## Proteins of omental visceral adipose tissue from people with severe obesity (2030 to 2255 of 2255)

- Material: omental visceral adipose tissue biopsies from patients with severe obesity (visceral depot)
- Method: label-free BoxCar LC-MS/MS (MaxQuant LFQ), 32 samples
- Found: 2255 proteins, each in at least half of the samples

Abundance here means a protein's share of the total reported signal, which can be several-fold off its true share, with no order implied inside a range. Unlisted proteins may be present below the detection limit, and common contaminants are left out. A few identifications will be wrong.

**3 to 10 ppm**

- ACSM5
- ADCY6
- AGK
- AIP
- ATPAF1
- BCL2
- BTD
- C11orf54
- CDK5RAP3
- CDV3
- CHORDC1
- CLCN3
- CLIC6
- CPT1A
- CUL2
- CUL3
- CYGB
- EIF1
- EIF2A
- EIF3G
- EIF3H
- EML2
- EPS8
- FAF2
- FAM114A2
- GLS
- GNB4
- GUSB
- HDHD5
- HNRNPH2
- KIAA1217
- LTF
- MAP1S
- MAT2B
- NLRX1
- NUP160
- OSBPL1A
- PABPN1
- PPP2R5A
- PRKAG1
- PRMT1
- PURB
- QKI
- RAB22A
- RCC1
- RTCA
- RUFY1
- SBF1
- SPART
- SRM
- SUOX
- SYNPO2
- THRAP3
- TMED4
- TMEM245
- TNPO2
- TRIP10
- TSG101
- USP47

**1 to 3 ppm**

- ABCC1
- ACAD11
- ACOT2
- ACOX3
- ACSF3
- ACTL6A
- ADHFE1
- AGFG1
- AGO3
- AHSA1
- ALDH1L2
- AP3M1
- ARHGAP17
- ARHGEF17
- ARHGEF40
- ARHGEF6
- ARIH1
- ARSA
- ATAD3A
- ATP6V0D1
- ATP9A
- CADM3
- CD109
- CD276
- CHD4
- CKAP5
- CLIC2
- CLIC5
- CLINT1
- CLIP1
- CNN1
- COMMD1
- CSAD
- CTNNAL1
- CUL1
- CUL4A
- CYP20A1
- DARS2
- DGAT1
- DHTKD1
- DIP2A
- DPP7
- DPY30
- EIF2B4
- EIF6
- ELN
- EMC2
- EMC3
- EMC8
- ENAH
- ENPEP
- EPN1
- ERC1
- ETHE1
- EXOC7
- FCGR2B/FCGR2C
- FKBP8
- FLAD1
- FYCO1
- GEMIN5
- GIT2
- GOLGA2
- GOLGA4
- HECTD1
- HSPBP1
- HYI
- IBA57
- IFIT1
- LACTB
- LANCL2
- LEMD3
- LGALS12
- MB
- ME3
- MFF
- MFN1
- MPI
- MT-ND5
- NAPG
- NBAS
- NFS1
- NIPSNAP1
- NOTCH2
- NSDHL
- NUCB2
- NUP214
- OGT
- OS9
- OXR1
- PBDC1
- PDE12
- PDK2
- PIGK
- PIGS
- PLCD3
- PPIF
- PPP1R18
- PPP1R1B
- PPP5C
- PRPF6
- RAB2B
- RAD50
- RANGAP1
- RBBP9
- RHOT2
- RPA1
- SAFB
- SCFD2
- SF3A3
- SKIC3
- SKP1
- SLC25A13
- SMARCA2
- SNRNP40
- SNTA1
- SNX17
- SQSTM1
- STAT2
- STRN
- SYNJ2BP
- TBC1D13
- TBC1D4
- TBCD
- TBL2
- TBXAS1
- TCEA1
- TIMM44
- TM9SF2
- TNS3
- TRAPPC8
- TRIM47
- TTC1
- UBAP2L
- UMPS
- VPS16
- VPS35L
- VPS36
- WASF2
- WASHC2A
- WASHC4
- WDR77
- XPO5
- XPOT
- ZC3HAV1
- ZW10

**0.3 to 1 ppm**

- ABCD3
- ANO10
- ASPSCR1
- ATP6V0A1
- BABAM1
- BCAT2
- BCKDHB
- CC2D1A
- CLPTM1
- CTSL
- DCUN1D3
- FBXL20
- KANK1
- MRPS7
- NUP133
- PLXNA4
- PLXND1
- RALGAPB
- SEC16A
- SEPTIN6
- SMPD2
- VPS51